ATJ6 (Chaperone protein dnaJ 6) in Arabidopsis thaliana [Q9FL54]

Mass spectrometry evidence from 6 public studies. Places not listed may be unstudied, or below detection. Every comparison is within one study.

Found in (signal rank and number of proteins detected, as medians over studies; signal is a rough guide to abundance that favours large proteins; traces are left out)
mature pollen: #1600 of 3700 (1 study)
cell suspension culture: #3200 of 4800 (1 study)
whole plant: #5800 of 10000 (1 study)
root: #5300 of 7800 (2 studies, 5100 to 5500)

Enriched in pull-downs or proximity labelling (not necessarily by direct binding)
anti-GFP pull-downs from nuclear extracts of induced inflorescences of Arabidopsis thaliana pSPL:SPL-GFP pAP1:AP1-GR ap1 cal plants at 9 days after induction vs nuclear extracts of induced inflorescences of Arabidopsis thaliana pSPL:SPL-GFP pAP1:AP1-GR ap1 cal plants at 9 days after induction; SPL-GFP anti-GFP pull-down vs input: 4.1-fold (n=4)